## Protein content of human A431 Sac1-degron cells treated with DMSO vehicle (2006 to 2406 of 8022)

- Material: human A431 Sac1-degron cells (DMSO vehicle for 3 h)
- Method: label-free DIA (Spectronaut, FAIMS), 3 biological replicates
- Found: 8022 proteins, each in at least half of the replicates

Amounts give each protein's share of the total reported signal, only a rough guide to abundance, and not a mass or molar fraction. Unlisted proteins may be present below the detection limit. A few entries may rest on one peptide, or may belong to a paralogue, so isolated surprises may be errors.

gene	accession	name	abundance (ppm)
GFPT1	Q06210	Glutamine--fructose-6-phosphate aminotransferase [isomerizing] 1	65
LARP4B	Q92615	La-related protein 4B	65
MET	P08581	Hepatocyte growth factor receptor	64
MEPCE	Q7L2J0	7SK snRNA methylphosphate capping enzyme	64
KDM6B	O15054	Lysine-specific demethylase 6B	64
PFN2	P35080	Profilin-2	64
PIH1D1	Q9NWS0	PIH1 domain-containing protein 1	64
POLDIP3	Q9BY77	Polymerase delta-interacting protein 3	64
AGFG1	P52594	Arf-GAP domain and FG repeat-containing protein 1	64
SMG1	Q96Q15	Serine/threonine-protein kinase SMG1	64
ACTR1A	P61163	Alpha-centractin	64
CCNK	O75909	Cyclin-K	64
GOLGA4	Q13439	Golgin subfamily A member 4	64
GNA11	P29992	Guanine nucleotide-binding protein subunit alpha-11	64
GRHPR	Q9UBQ7	Glyoxylate reductase/hydroxypyruvate reductase	64
TNFAIP2	Q03169	Tumor necrosis factor alpha-induced protein 2	64
LMO7	Q8WWI1	LIM domain only protein 7	64
SDF2	Q99470	Stromal cell-derived factor 2	64
UBE2A	P49459	Ubiquitin-conjugating enzyme E2 A	64
SEC23A	Q15436	Protein transport protein Sec23A	64
FNDC3B	Q53EP0	Fibronectin type III domain-containing protein 3B	64
HKDC1	Q2TB90	Hexokinase HKDC1	64
COQ9	O75208	Ubiquinone biosynthesis protein COQ9, mitochondrial	64
SMNDC1	O75940	Survival of motor neuron-related-splicing factor 30	64
SLC30A7	Q8NEW0	Zinc transporter 7	63
MAD1L1	Q9Y6D9	Mitotic spindle assembly checkpoint protein MAD1	63
RMDN3	Q96TC7	Regulator of microtubule dynamics protein 3	63
YY1	P25490	Transcriptional repressor protein YY1	63
AMPD2	Q01433	AMP deaminase 2	63
TECR	Q9NZ01	Very-long-chain enoyl-CoA reductase	63
CNDP2	Q96KP4	Cytosolic non-specific dipeptidase	63
CARS1	P49589	Cysteine--tRNA ligase, cytoplasmic	63
DYNC1LI1	Q9Y6G9	Cytoplasmic dynein 1 light intermediate chain 1	63
ACSL4	O60488	Long-chain-fatty-acid--CoA ligase 4	63
MCTS1	Q9ULC4	Malignant T-cell-amplified sequence 1	63
CARD11	Q9BXL7	Caspase recruitment domain-containing protein 11	63
GRN	P28799	Progranulin	63
ATP1B1	P05026	Sodium/potassium-transporting ATPase subunit beta-1	63
NBN	O60934	Nibrin	63
CBFB	Q13951	Core-binding factor subunit beta	63
CDC123	O75794	Translation initiation factor eIF2 assembly protein	63
TBCB	Q99426	Tubulin-folding cofactor B	63
INTS5	Q6P9B9	Integrator complex subunit 5	63
CIRBP	Q14011	Cold-inducible RNA-binding protein	63
BUD23	O43709	18S rRNA (guanine-N(7))-methyltransferase	63
STUB1	Q9UNE7	E3 ubiquitin-protein ligase CHIP	63
PTGES	O14684	Prostaglandin E synthase	63
TWF2	Q6IBS0	Twinfilin-2	62
PCDH20	Q8N6Y1	Protocadherin-20	62
HACD3	Q9P035	Very-long-chain (3R)-3-hydroxyacyl-CoA dehydratase 3	62
DBNL	Q9UJU6	Drebrin-like protein	62
AP2S1	P53680	AP-2 complex subunit sigma	62
LUZP1	Q86V48	Leucine zipper protein 1	62
PACSIN3	Q9UKS6	Protein kinase C and casein kinase substrate in neurons protein 3	62
MMTAG2	Q9BU76	Multiple myeloma tumor-associated protein 2	62
ATXN2	Q99700	Ataxin-2	62
AKAP1	Q92667	A-kinase anchor protein 1, mitochondrial	62
CDK13	Q14004	Cyclin-dependent kinase 13	62
ARHGDIA	P52565	Rho GDP-dissociation inhibitor 1	62
RBBP5	Q15291	Retinoblastoma-binding protein 5	62
NGDN	Q8NEJ9	Neuroguidin	62
HSPBP1	Q9NZL4	Hsp70-binding protein 1	62
CPD	O75976	Carboxypeptidase D	62
IWS1	Q96ST2	Protein IWS1 homolog	62
PARD6B	Q9BYG5	Partitioning defective 6 homolog beta	62
DDX41	Q9UJV9	Probable ATP-dependent RNA helicase DDX41	62
HDGFL2	Q7Z4V5	Hepatoma-derived growth factor-related protein 2	62
CDK11B	P21127	Cyclin-dependent kinase 11B	62
AP3B1	O00203	AP-3 complex subunit beta-1	62
OCIAD2	Q56VL3	OCIA domain-containing protein 2	62
PNISR	Q8TF01	Arginine/serine-rich protein PNISR	62
TOR1AIP2	Q8NFQ8	Torsin-1A-interacting protein 2	62
ELAC2	Q9BQ52	Zinc phosphodiesterase ELAC protein 2	62
IMP3	Q9NV31	U3 small nucleolar ribonucleoprotein protein IMP3	61
ACOT8	O14734	Acyl-coenzyme A thioesterase 8	61
PISD	Q9UG56	Phosphatidylserine decarboxylase proenzyme, mitochondrial	61
VPS45	Q9NRW7	Vacuolar protein sorting-associated protein 45	61
WARS1	P23381	Tryptophan--tRNA ligase, cytoplasmic	61
UBE2Z	Q9H832	Ubiquitin-conjugating enzyme E2 Z	61
GTF3C4	Q9UKN8	General transcription factor 3C polypeptide 4	61
ACADSB	P45954	Short/branched chain specific acyl-CoA dehydrogenase, mitochondrial	61
SYS1	Q8N2H4	Protein SYS1 homolog	61
RING1	Q06587	E3 ubiquitin-protein ligase RING1	61
SRM	P19623	Spermidine synthase	61
CD2AP	Q9Y5K6	CD2-associated protein	61
THOC7	Q6I9Y2	THO complex subunit 7	61
ABT1	Q9ULW3	Activator of basal transcription 1	61
SCARB1	Q8WTV0	Scavenger receptor class B member 1	61
ANLN	Q9NQW6	Anillin	61
UNC45A	Q9H3U1	Protein unc-45 homolog A	61
PEA15	Q15121	Astrocytic phosphoprotein PEA-15	61
COX7A2L	O14548	Cytochrome c oxidase subunit 7A2-like, mitochondrial	61
ASCC3	Q8N3C0	Activating signal cointegrator 1 complex subunit 3	61
GALNT3	Q14435	Polypeptide N-acetylgalactosaminyltransferase 3	61
DNPH1	O43598	5-hydroxymethyl-dUMP N-hydrolase	61
ABCD2	Q9UBJ2	ATP-binding cassette sub-family D member 2	61
PRPS1	P60891	Ribose-phosphate pyrophosphokinase 1	61
CKMT1A	P12532	Creatine kinase U-type, mitochondrial	61
USO1	O60763	General vesicular transport factor p115	61
CCDC12	Q8WUD4	Coiled-coil domain-containing protein 12	61
NOMO1	Q15155	BOS complex subunit NOMO1	61
EIF4G3	O43432	Eukaryotic translation initiation factor 4 gamma 3	61
BCAS2	O75934	Pre-mRNA-splicing factor SPF27	60
RTF1	Q92541	RNA polymerase-associated protein RTF1 homolog	60
PDE12	Q6L8Q7	2',5'-phosphodiesterase 12	60
CSNK2A2	P19784	Casein kinase II subunit alpha'	60
POLR1E	Q9GZS1	DNA-directed RNA polymerase I subunit RPA49	60
DNPEP	Q9ULA0	Aspartyl aminopeptidase	60
PAF1	Q8N7H5	RNA polymerase II-associated factor 1 homolog	60
CYP8B1	Q9UNU6	7-alpha-hydroxycholest-4-en-3-one 12-alpha-hydroxylase	60
PRKAR1B	P31321	cAMP-dependent protein kinase type I-beta regulatory subunit	60
C2orf49	Q9BVC5	Ashwin	60
HDAC3	O15379	Histone deacetylase 3	60
PDHX	O00330	Pyruvate dehydrogenase protein X component, mitochondrial	60
SREK1	Q8WXA9	Splicing regulatory glutamine/lysine-rich protein 1	60
PELO	Q9BRX2	Protein pelota homolog	60
PPP4R3A	Q6IN85	Serine/threonine-protein phosphatase 4 regulatory subunit 3A	60
EED	O75530	Polycomb protein EED	60
TPX2	Q9ULW0	Targeting protein for Xklp2	60
PRPF3	O43395	U4/U6 small nuclear ribonucleoprotein Prp3	60
TMSB10	P63313	Thymosin beta-10	60
RAB25	P57735	Ras-related protein Rab-25	60
DNAJC9	Q8WXX5	DnaJ homolog subfamily C member 9	60
MRPL39	Q9NYK5	Large ribosomal subunit protein mL39	59
PAM	P19021	Peptidyl-glycine alpha-amidating monooxygenase	59
TRIP6	Q15654	Thyroid receptor-interacting protein 6	59
STK24	Q9Y6E0	Serine/threonine-protein kinase 24	59
CRKL	P46109	Crk-like protein	59
RNF40	O75150	E3 ubiquitin-protein ligase BRE1B	59
PFDN2	Q9UHV9	Prefoldin subunit 2	59
NHSL3	Q9P206	NHS-like protein 3	59
PURA	Q00577	Transcriptional activator protein Pur-alpha	59
CNOT9	Q92600	CCR4-NOT transcription complex subunit 9	59
SEC16A	O15027	Protein transport protein Sec16A	59
HRH4	Q9H3N8	Histamine H4 receptor	59
INTS3	Q68E01	Integrator complex subunit 3	59
MAP2K2	P36507	Dual specificity mitogen-activated protein kinase kinase 2	59
RBM34	P42696	RNA-binding protein 34	59
SMARCD2	Q92925	SWI/SNF-related matrix-associated actin-dependent regulator of chromatin subfamily D member 2	59
COX7C	P15954	Cytochrome c oxidase subunit 7C, mitochondrial	59
SOD2	P04179	Superoxide dismutase [Mn], mitochondrial	59
AP1M2	Q9Y6Q5	AP-1 complex subunit mu-2	59
PRIM2	P49643	DNA primase large subunit	59
COPG1	Q9Y678	Coatomer subunit gamma-1	59
WDR46	O15213	WD repeat-containing protein 46	59
LRRC47	Q8N1G4	Leucine-rich repeat-containing protein 47	59
PDZD2	O15018	PDZ domain-containing protein 2	59
ISCA2	Q86U28	Iron-sulfur cluster assembly 2 homolog, mitochondrial	59
NCBP3	Q53F19	Nuclear cap-binding protein subunit 3	59
EXOC4	Q96A65	Exocyst complex component 4	59
PPP1R10	Q96QC0	Serine/threonine-protein phosphatase 1 regulatory subunit 10	59
STXBP2	Q15833	Syntaxin-binding protein 2	59
MVP	Q14764	Major vault protein	58
WDHD1	O75717	WD repeat and HMG-box DNA-binding protein 1	58
RALA	P11233	Ras-related protein Ral-A	58
DPY30	Q9C005	Protein dpy-30 homolog	58
FUCA2	Q9BTY2	Plasma alpha-L-fucosidase	58
ATL2	Q8NHH9	Atlastin-2	58
CAST	P20810	Calpastatin	58
ATAD1	Q8NBU5	Outer mitochondrial transmembrane helix translocase	58
IPO4	Q8TEX9	Importin-4	58
SPMAP2L	P0DJG4	Sperm microtubule associated protein 2-like	58
FAF1	Q9UNN5	FAS-associated factor 1	58
AUP1	Q9Y679	Lipid droplet-regulating VLDL assembly factor AUP1	58
SLC6A6	P31641	Sodium- and chloride-dependent taurine transporter	58
MED17	Q9NVC6	Mediator of RNA polymerase II transcription subunit 17	58
GATAD2B	Q8WXI9	Transcriptional repressor p66-beta	58
BAG3	O95817	BAG family molecular chaperone regulator 3	58
TRIM69	Q86WT6	E3 ubiquitin-protein ligase TRIM69	58
CHTF18	Q8WVB6	Chromosome transmission fidelity protein 18 homolog	58
HAT1	O14929	Histone acetyltransferase type B catalytic subunit	58
CRK	P46108	Adapter molecule crk	58
GPATCH4	Q5T3I0	G patch domain-containing protein 4	58
MIPEP	Q99797	Mitochondrial intermediate peptidase	58
RAP1A	P62834	Ras-related protein Rap-1A	58
SUGP2	Q8IX01	SURP and G-patch domain-containing protein 2	58
TRIM28	Q13263	Transcription intermediary factor 1-beta	58
TNRC18	O15417	Trinucleotide repeat-containing gene 18 protein	58
TNKS1BP1	Q9C0C2	182 kDa tankyrase-1-binding protein	57
YAP1	P46937	Transcriptional coactivator YAP1	57
YTHDF3	Q7Z739	YTH domain-containing family protein 3	57
GLYR1	Q49A26	Cytokine-like nuclear factor N-PAC	57
RHEB	Q15382	GTP-binding protein Rheb	57
TRIP12	Q14669	E3 ubiquitin-protein ligase TRIP12	57
DDX49	Q9Y6V7	Probable ATP-dependent RNA helicase DDX49	57
URB1	O60287	Nucleolar pre-ribosomal-associated protein 1	57
ADAM9	Q13443	Disintegrin and metalloproteinase domain-containing protein 9	57
Q9UF83	Q9UF83	Uncharacterized protein DKFZp434B061	57
EIF2B2	P49770	Translation initiation factor eIF2B subunit beta	57
ERBIN	Q96RT1	Erbin	57
ESF1	Q9H501	ESF1 homolog	57
RPRD1B	Q9NQG5	Regulation of nuclear pre-mRNA domain-containing protein 1B	57
PCID2	Q5JVF3	PCI domain-containing protein 2	57
RPL36AL	Q969Q0	Ribosomal protein eL42-like	57
MYO6	Q9UM54	Unconventional myosin-VI	57
HMGN2	P05204	Non-histone chromosomal protein HMG-17	57
PAIP1	Q9H074	Polyadenylate-binding protein-interacting protein 1	57
RAB3GAP2	Q9H2M9	Rab3 GTPase-activating protein non-catalytic subunit	57
PIN1	Q13526	Peptidyl-prolyl cis-trans isomerase NIMA-interacting 1	57
TSPYL1	Q9H0U9	Testis-specific Y-encoded-like protein 1	57
RSL24D1	Q9UHA3	Probable ribosome biogenesis protein RLP24	57
LPCAT2	Q7L5N7	Lysophosphatidylcholine acyltransferase 2	57
NIPSNAP2	O75323	Protein NipSnap homolog 2	57
NPAS2	Q99743	Neuronal PAS domain-containing protein 2	57
SLC6A16	Q9GZN6	Orphan sodium- and chloride-dependent neurotransmitter transporter NTT5	57
PFKM	P08237	ATP-dependent 6-phosphofructokinase, muscle type	57
GTF2A2	P52657	Transcription initiation factor IIA subunit 2	57
HMGCS1	Q01581	Hydroxymethylglutaryl-CoA synthase, cytoplasmic	57
RAC2	P15153	Ras-related C3 botulinum toxin substrate 2	56
LARS2	Q15031	Leucine--tRNA ligase, mitochondrial	56
PLEKHG6	Q3KR16	Pleckstrin homology domain-containing family G member 6	56
PRKAA1	Q13131	5'-AMP-activated protein kinase catalytic subunit alpha-1	56
TXLNG	Q9NUQ3	Gamma-taxilin	56
GSTZ1	O43708	Maleylacetoacetate isomerase	56
GTF2B	Q00403	Transcription initiation factor IIB	56
PRC1	O43663	Protein regulator of cytokinesis 1	56
RER1	O15258	Protein RER1	56
GGCT	O75223	Gamma-glutamylcyclotransferase	56
VPS4B	O75351	Vacuolar protein sorting-associated protein 4B	56
JAKMIP3	Q5VZ66	Janus kinase and microtubule-interacting protein 3	56
MTCH1	Q9NZJ7	Mitochondrial carrier homolog 1	56
ACSL5	Q9ULC5	Long-chain-fatty-acid--CoA ligase 5	56
ZNF687	Q8N1G0	Zinc finger protein 687	56
URB2	Q14146	Unhealthy ribosome biogenesis protein 2 homolog	56
RHOT2	Q8IXI1	Mitochondrial Rho GTPase 2	56
TAP2	Q03519	Antigen peptide transporter 2	56
CASK	O14936	Peripheral plasma membrane protein CASK	56
AAMP	Q13685	Angio-associated migratory cell protein	56
MGST3	O14880	Glutathione S-transferase 3, mitochondrial	56
NUCKS1	Q9H1E3	Nuclear ubiquitous casein and cyclin-dependent kinase substrate 1	56
VBP1	P61758	Prefoldin subunit 3	56
PVR	P15151	Poliovirus receptor	56
BRD2	P25440	Bromodomain-containing protein 2	56
YBX3	P16989	Y-box-binding protein 3	56
GNAI3	P08754	Guanine nucleotide-binding protein G(i) subunit alpha-3	56
AARS2	Q5JTZ9	Alanine--tRNA ligase, mitochondrial	56
F3	P13726	Tissue factor	56
SDAD1	Q9NVU7	Protein SDA1 homolog	56
MFN2	O95140	Mitofusin-2	56
GTF3C1	Q12789	General transcription factor 3C polypeptide 1	56
CARS2	Q9HA77	Probable cysteine--tRNA ligase, mitochondrial	56
DTX3L	Q8TDB6	E3 ubiquitin-protein ligase DTX3L	55
COX7B	P24311	Cytochrome c oxidase subunit 7B, mitochondrial	55
VIRMA	Q69YN4	Protein virilizer homolog	55
ERLEC1	Q96DZ1	Endoplasmic reticulum lectin 1	55
CSRP1	P21291	Cysteine and glycine-rich protein 1	55
GOLPH3	Q9H4A6	Golgi phosphoprotein 3	55
NBAS	A2RRP1	NBAS subunit of NRZ tethering complex	55
ITPR3	Q14573	Inositol 1,4,5-trisphosphate-gated calcium channel ITPR3	55
MRPL2	Q5T653	Large ribosomal subunit protein uL2m	55
TPCN2	Q8NHX9	Two pore channel protein 2	55
ABCC4	O15439	ATP-binding cassette sub-family C member 4	55
C8orf33	Q9H7E9	UPF0488 protein C8orf33	55
RPL19	P84098	Large ribosomal subunit protein eL19	55
APRT	P07741	Adenine phosphoribosyltransferase	55
OASL	Q15646	2'-5'-oligoadenylate synthase-like protein	55
NUP58	Q9BVL2	Nucleoporin p58/p45	55
SERPINB8	P50452	Serpin B8	55
DPF2	Q92785	Zinc finger protein ubi-d4	55
RDH13	Q8NBN7	Retinol dehydrogenase 13	55
ARPC5	O15511	Actin-related protein 2/3 complex subunit 5	55
PRRC2C	Q9Y520	Protein PRRC2C	55
RRM1	P23921	Ribonucleoside-diphosphate reductase large subunit	55
ATP2B4	P23634	Plasma membrane calcium-transporting ATPase 4	55
MISP	Q8IVT2	Mitotic interactor and substrate of PLK1	54
NMD3	Q96D46	60S ribosomal export protein NMD3	54
OSBPL9	Q96SU4	Oxysterol-binding protein-related protein 9	54
ANKRD28	O15084	Serine/threonine-protein phosphatase 6 regulatory ankyrin repeat subunit A	54
TOMM5	Q8N4H5	Mitochondrial import receptor subunit TOM5 homolog	54
IST1	P53990	IST1 homolog	54
GTF2F1	P35269	General transcription factor IIF subunit 1	54
WDR55	Q9H6Y2	WD repeat-containing protein 55	54
VTA1	Q9NP79	Vacuolar protein sorting-associated protein VTA1 homolog	54
FASTKD2	Q9NYY8	FAST kinase domain-containing protein 2, mitochondrial	54
CDK1	P06493	Cyclin-dependent kinase 1	54
MAPRE1	Q15691	Microtubule-associated protein RP/EB family member 1	54
SAP30BP	Q9UHR5	SAP30-binding protein	54
IKBIP	Q70UQ0	Inhibitor of nuclear factor kappa-B kinase-interacting protein	54
LRRFIP1	Q32MZ4	Leucine-rich repeat flightless-interacting protein 1	54
RBMXL1	Q96E39	RNA binding motif protein, X-linked-like-1	54
WDR5	P61964	WD repeat-containing protein 5	54
BAD	Q92934	Bcl2-associated agonist of cell death	54
CYP2R1	Q6VVX0	Vitamin D 25-hydroxylase	54
CNN3	Q15417	Calponin-3	54
PREP	P48147	Prolyl endopeptidase	54
FLNC	Q14315	Filamin-C	54
TARS2	Q9BW92	Threonine--tRNA ligase, mitochondrial	54
COL4A2	P08572	Collagen alpha-2(IV) chain	54
NUP107	P57740	Nuclear pore complex protein Nup107	54
LIG3	P49916	DNA ligase 3	54
PELP1	Q8IZL8	Proline-, glutamic acid- and leucine-rich protein 1	54
STAG1	Q8WVM7	Cohesin subunit SA-1	54
COL17A1	Q9UMD9	Collagen alpha-1(XVII) chain	53
WDR18	Q9BV38	WD repeat-containing protein 18	53
PAK1	Q13153	Serine/threonine-protein kinase PAK 1	53
ISG15	P05161	Ubiquitin-like protein ISG15	53
PLD3	Q8IV08	5'-3' exonuclease PLD3	53
AKAP9	Q99996	A-kinase anchor protein 9	53
CHCHD4	Q8N4Q1	Mitochondrial intermembrane space import and assembly protein 40	53
POLD3	Q15054	DNA polymerase delta subunit 3	53
RCC1L	Q96I51	RCC1-like G exchanging factor-like protein	53
ALDOC	P09972	Fructose-bisphosphate aldolase C	53
KIF23	Q02241	Kinesin-like protein KIF23	53
GALNT6	Q8NCL4	Polypeptide N-acetylgalactosaminyltransferase 6	53
PAM16	Q9Y3D7	Mitochondrial import inner membrane translocase subunit TIM16	53
NDRG3	Q9UGV2	Protein NDRG3	53
LIPA	P38571	Lysosomal acid lipase/cholesteryl ester hydrolase	53
LARP1	Q6PKG0	La-related protein 1	53
PLXNA1	Q9UIW2	Plexin-A1	53
USP10	Q14694	Ubiquitin carboxyl-terminal hydrolase 10	53
DDX10	Q13206	Probable ATP-dependent RNA helicase DDX10	53
SEC31A	O94979	Protein transport protein Sec31A	53
SPG21	Q9NZD8	Maspardin	53
TATDN1	Q6P1N9	Deoxyribonuclease TATDN1	53
UBE2B	P63146	Ubiquitin-conjugating enzyme E2 B	53
PARP14	Q460N5	Protein mono-ADP-ribosyltransferase PARP14	53
POLR2G	P62487	DNA-directed RNA polymerase II subunit RPB7	52
STRN	O43815	Striatin	52
PNP	P00491	Purine nucleoside phosphorylase	52
SBDS	Q9Y3A5	Ribosome maturation protein SBDS	52
HSPA14	Q0VDF9	Heat shock 70 kDa protein 14	52
SIN3A	Q96ST3	Paired amphipathic helix protein Sin3a	52
PSMG2	Q969U7	Proteasome assembly chaperone 2	52
RPP25	Q9BUL9	Ribonuclease P protein subunit p25	52
CALB2	P22676	Calretinin	52
PRKRA	O75569	Interferon-inducible double-stranded RNA-dependent protein kinase activator A	52
APEH	P13798	Acylamino-acid-releasing enzyme	52
NOS1AP	O75052	Carboxyl-terminal PDZ ligand of neuronal nitric oxide synthase protein	52
RAP2B	P61225	Ras-related protein Rap-2b	52
RBM45	Q8IUH3	RNA-binding protein 45	52
MAP4K4	O95819	Mitogen-activated protein kinase kinase kinase kinase 4	52
ARHGAP1	Q07960	Rho GTPase-activating protein 1	52
PKP4	Q99569	Plakophilin-4	52
RIC8A	Q9NPQ8	Chaperone Ric-8A	52
PIGT	Q969N2	GPI-anchor transamidase component PIGT	52
GMEB2	Q9UKD1	Glucocorticoid modulatory element-binding protein 2	52
TIMMDC1	Q9NPL8	Complex I assembly factor TIMMDC1, mitochondrial	52
SNRPE	P62304	Small nuclear ribonucleoprotein E	52
TBRG4	Q969Z0	FAST kinase domain-containing protein 4	52
UBL4A	P11441	Ubiquitin-like protein 4A	52
PDCD6IP	Q8WUM4	Programmed cell death 6-interacting protein	51
APOBEC3F	Q8IUX4	DNA dC->dU-editing enzyme APOBEC-3F	51
NAXE	Q8NCW5	NAD(P)H-hydrate epimerase	51
ESRP2	Q9H6T0	Epithelial splicing regulatory protein 2	51
ADH5	P11766	Alcohol dehydrogenase class-3	51
DHX37	Q8IY37	Probable ATP-dependent RNA helicase DHX37	51
RSRC2	Q7L4I2	Arginine/serine-rich coiled-coil protein 2	51
BOD1L1	Q8NFC6	Biorientation of chromosomes in cell division protein 1-like 1	51
RFT1	Q96AA3	Man(5)GlcNAc(2)-PP-dolichol translocation protein RFT1	51
RHOT1	Q8IXI2	Mitochondrial Rho GTPase 1	51
PPDPFL	Q8WWR9	Pancreatic progenitor cell differentiation and proliferation factor-like protein	51
LAMTOR3	Q9UHA4	Ragulator complex protein LAMTOR3	51
ITPRID2	P28290	Protein ITPRID2	51
CCDC6	Q16204	Coiled-coil domain-containing protein 6	51
PEPD	P12955	Xaa-Pro dipeptidase	51
MGME1	Q9BQP7	Mitochondrial genome maintenance exonuclease 1	51
RRM2	P31350	Ribonucleoside-diphosphate reductase subunit M2	51
ESYT2	A0FGR8	Extended synaptotagmin-2	51
ZNF593	O00488	Zinc finger protein 593	51
MRPL40	Q9NQ50	Large ribosomal subunit protein mL40	51
RNF121	Q9H920	E3 ubiquitin ligase RNF121	51
CTCF	P49711	Transcriptional repressor CTCF	51
PI4K2A	Q9BTU6	Phosphatidylinositol 4-kinase type 2-alpha	51
STX12	Q86Y82	Syntaxin-12	50
KNOP1	Q1ED39	Lysine-rich nucleolar protein 1	50
UAP1	Q16222	UDP-N-acetylhexosamine pyrophosphorylase	50
CBLL1	Q75N03	E3 ubiquitin-protein ligase Hakai	50
TRIOBP	Q9H2D6	TRIO and F-actin-binding protein	50
POLE3	Q9NRF9	DNA polymerase epsilon subunit 3	50
DDX51	Q8N8A6	ATP-dependent RNA helicase DDX51	50
PLPBP	O94903	Pyridoxal phosphate homeostasis protein	50
PYCR3	Q53H96	Pyrroline-5-carboxylate reductase 3	50
MRPS34	P82930	Small ribosomal subunit protein mS34	50
ADD3	Q9UEY8	Gamma-adducin	50
SH3BP1	Q9Y3L3	SH3 domain-binding protein 1	50
MKI67	P46013	Proliferation marker protein Ki-67	50
CDK5RAP1	Q96SZ6	Mitochondrial tRNA methylthiotransferase CDK5RAP1	50
CGN	Q9P2M7	Cingulin	50
PINX1	Q96BK5	PIN2/TERF1-interacting telomerase inhibitor 1	50
PPP4R2	Q9NY27	Serine/threonine-protein phosphatase 4 regulatory subunit 2	50
RPF1	Q9H9Y2	Ribosome production factor 1	50
EIF2AK2	P19525	Interferon-induced, double-stranded RNA-activated protein kinase	50
TBX2	Q13207	T-box transcription factor TBX2	50
CGAS	Q8N884	Cyclic GMP-AMP synthase	50
CTSA	P10619	Lysosomal protective protein	50
NAE1	Q13564	NEDD8-activating enzyme E1 regulatory subunit	50
CLCC1	Q96S66	Chloride channel CLIC-like protein 1	50
CUL4A	Q13619	Cullin-4A	50
ADPRS	Q9NX46	ADP-ribosylhydrolase ARH3	50
GSK3B	P49841	Glycogen synthase kinase-3 beta	50
KIF4A	O95239	Chromosome-associated kinesin KIF4A	50
GTF3C5	Q9Y5Q8	General transcription factor 3C polypeptide 5	50
MED4	Q9NPJ6	Mediator of RNA polymerase II transcription subunit 4	50
ECT2	Q9H8V3	Protein ECT2	50
GATB	O75879	Glutamyl-tRNA(Gln) amidotransferase subunit B, mitochondrial	50
EVPL	Q92817	Envoplakin	49
EHMT2	Q96KQ7	Histone-lysine N-methyltransferase EHMT2	49
POGLUT1	Q8NBL1	Protein O-glucosyltransferase 1	49
EIF4A2	Q14240	Eukaryotic initiation factor 4A-II	49
CCDC137	Q6PK04	Coiled-coil domain-containing protein 137	49
TMED2	Q15363	Transmembrane emp24 domain-containing protein 2	49